== Metabolites in embryos of dry barley seeds from breeding line HOR 4710 grown under control conditions ==

Embryos were dissected by hand from dry, after-ripened seeds of the semi-dwarf two-rowed malting barley breeding line HOR 4710. The mother plants grew at 22/18 °C day/night with regular watering from a week after flowering until harvest. Extracts were derivatized and profiled by gas chromatography–mass spectrometry.

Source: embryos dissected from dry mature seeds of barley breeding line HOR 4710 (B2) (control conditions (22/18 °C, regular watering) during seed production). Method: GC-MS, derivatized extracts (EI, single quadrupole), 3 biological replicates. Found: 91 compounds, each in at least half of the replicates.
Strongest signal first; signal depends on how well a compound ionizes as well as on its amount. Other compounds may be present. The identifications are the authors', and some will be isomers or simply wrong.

Sucrose
Raffinose
Phosphoric acid
Asparagine
Stachyose
Proline
Galactinol
Glutamic acid
Citric acid
Malic acid
Alanine
Arginine
Sitosterol
Glutamine
myo-Inositol
Pipecolic acid
Tryptophan
Galactosylglycerol
Gluconic acid
Aspartic acid
Histidine
Glucose
Sorbitol
Cysteine
Valine
Campesterol
Galactose
Glycine
Threonine
Fructose
Maltose
GABA
Mannose
Ethanolamine
Allantoin
Arabitol
alpha-Tocopherol
Galactonic acid
Glycerol 3-phosphate
Mannitol
Phenylalanine
Succinic acid
Stigmasterol
Lysine
Erythritol
Isoleucine
Xylitol
2-Oxoglutaric acid
trans-Aconitic acid
Leucine
Serine
Tyrosine
Trehalose
Sucrose 6-phosphate
Putrescine
Arabinose
Ribose
Fumaric acid
Malonic acid
Glycolic acid
beta-Alanine
gamma-Tocopherol
Adenine
Xylose
Linoleic acid
Glyceric acid
scyllo-Inositol
Methionine
Homoserine
Aminoadipic acid
MG 16:0
Inositol phosphate
MG 18:0
Uridine
Nicotinic acid
Indole-3-acetonitrile
Threonic acid
Ribonic acid
FA 18:3
3-Aminoisobutanoic acid — seen in 2 of 3
Glycerol 2-phosphate
Erythronic acid
Threitol
Pentonic acid
Catechin — seen in 2 of 3
MG 18:2
Methyl phosphate
2-Aminobutyric acid
2,4-Dihydroxybutanoic acid
Quinic acid — seen in 2 of 3
Dehydroascorbic acid

Most of the signal comes from sucrose and raffinose, followed by phosphate and asparagine. Stachyose and galactinol are also high, as is typical of mature, desiccation-tolerant embryos. Proline ranks relatively high in this line.